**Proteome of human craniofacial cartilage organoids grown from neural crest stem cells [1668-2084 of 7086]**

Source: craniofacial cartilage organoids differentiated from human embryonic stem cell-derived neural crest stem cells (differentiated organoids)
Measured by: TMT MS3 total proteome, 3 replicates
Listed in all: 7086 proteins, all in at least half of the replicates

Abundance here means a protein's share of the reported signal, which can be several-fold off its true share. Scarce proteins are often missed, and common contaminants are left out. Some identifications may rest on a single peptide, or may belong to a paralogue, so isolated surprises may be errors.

gene_name,protein_id,share (%)
TIAL1,Q01085,0.016
ERLEC1,Q96DZ1,0.016
NT5C,Q8TCD5,0.016
SNX8,Q9Y5X2,0.016
PPP1CB,P62140,0.016
ASH2L,Q9UBL3,0.016
GSPT2,Q8IYD1,0.016
TBL2,Q9Y4P3,0.016
APPL2,Q8NEU8,0.016
FAM162A,Q96A26,0.016
CAND2,O75155,0.016
IL1RAP,Q9NPH3,0.016
IMPDH1,P20839,0.016
PPCS,Q9HAB8,0.016
PHYHIPL,Q96FC7,0.016
NOC2L,Q9Y3T9,0.016
MPI,P34949,0.016
HGS,O14964,0.016
HIBADH,P31937,0.016
JAGN1,Q8N5M9,0.016
VKORC1,Q9BQB6,0.016
CERT1,Q9Y5P4,0.016
HLA-DQA2,P01906,0.016
VPS35L,Q7Z3J2,0.016
STXBP3,O00186,0.016
ANXA11,P50995,0.016
CIAO1,O76071,0.016
NRP1,O14786,0.016
VLDLR,P98155,0.016
ENOPH1,Q9UHY7,0.016
PRKCG,P05129,0.016
FN3KRP,Q9HA64,0.016
ATP1B3,P54709,0.016
GOLGA2,Q08379,0.016
CPD,O75976,0.016
DCAKD,Q8WVC6,0.016
CHORDC1,Q9UHD1,0.016
HMGA2,P52926,0.016
RBM34,P42696,0.016
TAX1BP3,O14907,0.016
FRYL,O94915,0.016
NOL9,Q5SY16,0.016
CTSV,O60911,0.016
DNAJC11,Q9NVH1,0.016
MRPS12,O15235,0.016
NUP188,Q5SRE5,0.016
TARDBP,Q13148,0.016
TMEM68,Q96MH6,0.016
UBE2O,Q9C0C9,0.016
UTP6,Q9NYH9,0.016
GLIPR2,Q9H4G4,0.016
PLAC9,Q5JTB6,0.015
FAM210A,Q96ND0,0.015
CA2,P00918,0.015
CAMK2G,Q13555,0.015
DHTKD1,Q96HY7,0.015
MICAL1,Q8TDZ2,0.015
SRGAP2,O75044,0.015
GLA,P06280,0.015
ANO6,Q4KMQ2,0.015
EIF2A,Q9BY44,0.015
UTP20,O75691,0.015
MRPL44,Q9H9J2,0.015
BCL2L2,Q92843,0.015
DCAF1,Q9Y4B6,0.015
PHIP,Q8WWQ0,0.015
ARMCX1,Q9P291,0.015
UBE3A,Q05086,0.015
PGM2L1,Q6PCE3,0.015
GSR,P00390,0.015
RHEB,Q15382,0.015
MTR,Q99707,0.015
COX5B,P10606,0.015
KDM1A,O60341,0.015
TSKU,Q8WUA8,0.015
POGZ,Q7Z3K3,0.015
NDUFA5,Q16718,0.015
TOR1B,O14657,0.015
UBXN6,Q9BZV1,0.015
PLAA,Q9Y263,0.015
GPAA1,O43292,0.015
PGRMC1,O00264,0.015
PSMA3,P25788,0.015
TRIP12,Q14669,0.015
RAB1B,Q9H0U4,0.015
TIMM21,Q9BVV7,0.015
VPS4A,Q9UN37,0.015
OSBPL8,Q9BZF1,0.015
BUB3,O43684,0.015
ITM2B,Q9Y287,0.015
TIPRL,O75663,0.015
CPSF2,Q9P2I0,0.015
ZC3HAV1,Q7Z2W4,0.015
FBL,P22087,0.015
PPWD1,Q96BP3,0.015
CPT1A,P50416,0.015
NDUFA4,O00483,0.015
SLC16A1,P53985,0.015
APEH,P13798,0.015
PPT1,P50897,0.015
CBX5,P45973,0.015
FADS2,O95864,0.015
NUDT2,P50583,0.015
NTM,Q9P121,0.015
ME1,P48163,0.015
SEC23IP,Q9Y6Y8,0.015
SIN3A,Q96ST3,0.015
SCFD2,Q8WU76,0.015
SH3BGRL3,Q9H299,0.015
OXA1L,Q15070,0.015
EPHX2,P34913,0.015
SH3GL1,Q99961,0.015
TMSB10,P63313,0.015
EIF4G3,O43432,0.015
DOCK6,Q96HP0,0.015
SRP14,P37108,0.015
PRPF40A,O75400,0.015
MRPL47,Q9HD33,0.015
NID2,Q14112,0.015
FXR2,P51116,0.015
MYH4,Q9Y623,0.015
ACBD3,Q9H3P7,0.015
STRIP1,Q5VSL9,0.015
PDPR,Q8NCN5,0.015
TIMP2,P16035,0.015
MRPL1,Q9BYD6,0.015
EXT2,Q93063,0.015
GTPBP6,O43824,0.015
GLO1,Q04760,0.015
GREM1,O60565,0.015
CCN2,P29279,0.015
NACC1,Q96RE7,0.015
CALM3,P0DP25,0.015
RBM26,Q5T8P6,0.015
TOMM5,Q8N4H5,0.015
MRPS11,P82912,0.015
CHD3,Q12873,0.015
ODR4,Q5SWX8,0.015
NUP85,Q9BW27,0.015
NMT1,P30419,0.015
TBRG4,Q969Z0,0.015
MRPL4,Q9BYD3,0.015
ICAM1,P05362,0.015
EXOSC10,Q01780,0.015
FABP7,O15540,0.015
GLYR1,Q49A26,0.015
TMEM70,Q9BUB7,0.015
VAPB,O95292,0.015
CHMP4A,Q9BY43,0.015
SPNS1,Q9H2V7,0.015
ARPC1B,O15143,0.015
P2RX4,Q99571,0.015
POFUT1,Q9H488,0.015
SDF2L1,Q9HCN8,0.015
RIDA,P52758,0.015
ACP1,P24666,0.015
KRR1,Q13601,0.015
ADPGK,Q9BRR6,0.014
EIF2AK4,Q9P2K8,0.014
PYCR2,Q96C36,0.014
FABP3,P05413,0.014
MT1F,P04733,0.014
RAB32,Q13637,0.014
DDX50,Q9BQ39,0.014
CD47,Q08722,0.014
COPG2,Q9UBF2,0.014
CASP3,P42574,0.014
ATP6V1D,Q9Y5K8,0.014
KRTCAP2,Q8N6L1,0.014
SRSF3,P84103,0.014
SFRP2,Q96HF1,0.014
PICALM,Q13492,0.014
CUL4A,Q13619,0.014
NAGLU,P54802,0.014
MVK,Q03426,0.014
DHCR7,Q9UBM7,0.014
NCAPD2,Q15021,0.014
RAB28,P51157,0.014
TXNRD1,Q16881,0.014
PCBP3,P57721,0.014
TPRKB,Q9Y3C4,0.014
TRIM33,Q9UPN9,0.014
PPP6C,O00743,0.014
DMXL1,Q9Y485,0.014
MOV10,Q9HCE1,0.014
PPIL1,Q9Y3C6,0.014
PDLIM7,Q9NR12,0.014
PDCD6,O75340,0.014
PLTP,P55058,0.014
CUL2,Q13617,0.014
ARFGEF1,Q9Y6D6,0.014
MKRN2,Q9H000,0.014
LAMTOR3,Q9UHA4,0.014
AKT1,P31749,0.014
WDR47,O94967,0.014
GNL1,P36915,0.014
ABI2,Q9NYB9,0.014
CLASP1,Q7Z460,0.014
TAOK1,Q7L7X3,0.014
PTPA,Q15257,0.014
ERGIC2,Q96RQ1,0.014
SCRIB,Q14160,0.014
TRIM25,Q14258,0.014
SNU13,P55769,0.014
LMF2,Q9BU23,0.014
INPP5K,Q9BT40,0.014
BPNT2,Q9NX62,0.014
PSMB3,P49720,0.014
STRN3,Q13033,0.014
SCAF4,O95104,0.014
LIPA,P38571,0.014
SKP1,P63208,0.014
BTAF1,O14981,0.014
LYPLAL1,Q5VWZ2,0.014
CTBP2,P56545,0.014
RHOT1,Q8IXI2,0.014
OTULIN,Q96BN8,0.014
HLA-A,P04439,0.014
GGPS1,O95749,0.014
UFD1,Q92890,0.014
PPM1B,O75688,0.014
WDR19,Q8NEZ3,0.014
PPP1R7,Q15435,0.014
ACBD5,Q5T8D3,0.014
TMLHE,Q9NVH6,0.014
TIGAR,Q9NQ88,0.014
AP1G1,O43747,0.014
MRPL45,Q9BRJ2,0.014
MYH14,Q7Z406,0.014
TBK1,Q9UHD2,0.014
VKORC1L1,Q8N0U8,0.014
ITIH5,Q86UX2,0.014
COMMD9,Q9P000,0.014
APLP2,Q06481,0.014
PGAP1,Q75T13,0.014
GSTZ1,O43708,0.014
KCTD12,Q96CX2,0.014
SAE1,Q9UBE0,0.014
MRPL48,Q96GC5,0.014
ARMT1,Q9H993,0.014
NENF,Q9UMX5,0.014
TRIM4,Q9C037,0.014
ATG12,O94817,0.014
MORC2,Q9Y6X9,0.014
MAP3K2,Q9Y2U5,0.014
ITGA5,P08648,0.014
CRNKL1,Q9BZJ0,0.014
MTHFR,P42898,0.014
MTDH,Q86UE4,0.014
EIF3K,Q9UBQ5,0.014
TMPO,P42166,0.014
VPS11,Q9H270,0.014
LMO4,P61968,0.014
DHX36,Q9H2U1,0.014
NIT2,Q9NQR4,0.014
THOC5,Q13769,0.014
OSTC,Q9NRP0,0.014
HDAC2,Q92769,0.014
CHPF,Q8IZ52,0.014
DPP7,Q9UHL4,0.014
MARCKSL1,P49006,0.014
ADRM1,Q16186,0.014
CLPX,O76031,0.014
RELA,Q04206,0.014
GDAP1L1,Q96MZ0,0.014
CHST11,Q9NPF2,0.014
USP24,Q9UPU5,0.014
XAB2,Q9HCS7,0.014
KIF3A,Q9Y496,0.014
DHRS7B,Q6IAN0,0.014
SCRG1,O75711,0.014
ARHGAP12,Q8IWW6,0.014
DDX27,Q96GQ7,0.014
SERINC3,Q13530,0.014
ANKLE2,Q86XL3,0.014
AHCYL1,O43865,0.014
PCYT2,Q99447,0.014
CSK,P41240,0.014
BLVRA,P53004,0.014
HCCS,P53701,0.014
PRMT3,O60678,0.014
CLPTM1,O96005,0.014
MRPL21,Q7Z2W9,0.014
ALDOC,P09972,0.014
PI4K2A,Q9BTU6,0.014
KIF13B,Q9NQT8,0.014
GDAP2,Q9NXN4,0.014
ACTR1A,P61163,0.014
CAV1,Q03135,0.014
CTNNA2,P26232,0.014
TMEM205,Q6UW68,0.014
LZTFL1,Q9NQ48,0.014
DCAF8,Q5TAQ9,0.014
PPM1F,P49593,0.014
TMEM231,Q9H6L2,0.014
WASH2P,Q6VEQ5,0.014
ALG5,Q9Y673,0.014
PTP4A1,Q93096,0.014
INTS4,Q96HW7,0.014
YWHAH,Q04917,0.014
PRPF38B,Q5VTL8,0.013
RINT1,Q6NUQ1,0.013
PRKAG2,Q9UGJ0,0.013
PPP2R2A,P63151,0.013
MGAT1,P26572,0.013
COG3,Q96JB2,0.013
EFHD2,Q96C19,0.013
TRMT5,Q32P41,0.013
PXN,P49023,0.013
ARFGAP3,Q9NP61,0.013
VWA8,A3KMH1,0.013
MPP2,Q14168,0.013
RALA,P11233,0.013
ECI2,O75521,0.013
ATXN2,Q99700,0.013
RANBP6,O60518,0.013
SSR1,P43307,0.013
ARPC4,P59998,0.013
ERH,P84090,0.013
WDR44,Q5JSH3,0.013
TGOLN2,O43493,0.013
ITGB3,P05106,0.013
POMK,Q9H5K3,0.013
PANK4,Q9NVE7,0.013
SLC27A4,Q6P1M0,0.013
ABHD14B,Q96IU4,0.013
SLC16A3,O15427,0.013
ATM,Q13315,0.013
SNX12,Q9UMY4,0.013
MAN2A1,Q16706,0.013
CHMP2B,Q9UQN3,0.013
CISD2,Q8N5K1,0.013
CLIP1,P30622,0.013
TOR1A,O14656,0.013
SUPV3L1,Q8IYB8,0.013
SRGAP3,O43295,0.013
HNRNPDL,O14979,0.013
SERPINE1,P05121,0.013
FUBP3,Q96I24,0.013
GDAP1,Q8TB36,0.013
STK26,Q9P289,0.013
NSA2,O95478,0.013
CDS2,O95674,0.013
XPO5,Q9HAV4,0.013
DCTD,P32321,0.013
EIF2D,P41214,0.013
NMT2,O60551,0.013
EPDR1,Q9UM22,0.013
NELFB,Q8WX92,0.013
STK39,Q9UEW8,0.013
DHFR2,Q86XF0,0.013
ACAP2,Q15057,0.013
CBR3,O75828,0.013
INPP5F,Q9Y2H2,0.013
MRPS30,Q9NP92,0.013
BANF1,O75531,0.013
AHNAK2,Q8IVF2,0.013
ENAH,Q8N8S7,0.013
SLC2A3,P11169,0.013
ALG1,Q9BT22,0.013
COL9A3,Q14050,0.013
TSFM,P43897,0.013
DIS3L2,Q8IYB7,0.013
MTARC2,Q969Z3,0.013
PARN,O95453,0.013
DDA1,Q9BW61,0.013
PRKCE,Q02156,0.013
WLS,Q5T9L3,0.013
TNPO3,Q9Y5L0,0.013
FOCAD,Q5VW36,0.013
PTK2,Q05397,0.013
FAR1,Q8WVX9,0.013
MT-CO2,P00403,0.013
RIMOC1,A6NDU8,0.013
GMDS,O60547,0.013
FRZB,Q92765,0.013
ATP6AP2,O75787,0.013
UQCC2,Q9BRT2,0.013
MIOS,Q9NXC5,0.013
QSOX1,O00391,0.013
TMEM11,P17152,0.013
VPS13C,Q709C8,0.013
PCBP2,Q15366,0.013
BROX,Q5VW32,0.013
DYNLT1,P63172,0.013
MRPS9,P82933,0.013
XRCC1,P18887,0.013
ZC3H7B,Q9UGR2,0.013
ACAD8,Q9UKU7,0.013
MYCBP2,O75592,0.013
ERI3,O43414,0.013
PRKACA,P17612,0.013
FBXO22,Q8NEZ5,0.013
PCCA,P05165,0.013
TRIM3,O75382,0.013
MRPS5,P82675,0.013
FEN1,P39748,0.013
SDHAF4,Q5VUM1,0.013
CROCC,Q5TZA2,0.013
MRPL9,Q9BYD2,0.013
RAB24,Q969Q5,0.013
DHX29,Q7Z478,0.013
PIP5K1C,O60331,0.013
VAMP2,P63027,0.013
NRP2,O60462,0.013
ANO10,Q9NW15,0.013
EHD3,Q9NZN3,0.013
UBE2D3,P61077,0.013
COG6,Q9Y2V7,0.013
AIDA,Q96BJ3,0.013
AKR1C4,P17516,0.013
EPS15L1,Q9UBC2,0.013
PNO1,Q9NRX1,0.013
RPL27,P61353,0.013
FARSA,Q9Y285,0.013
CD276,Q5ZPR3,0.013
LMBRD2,Q68DH5,0.013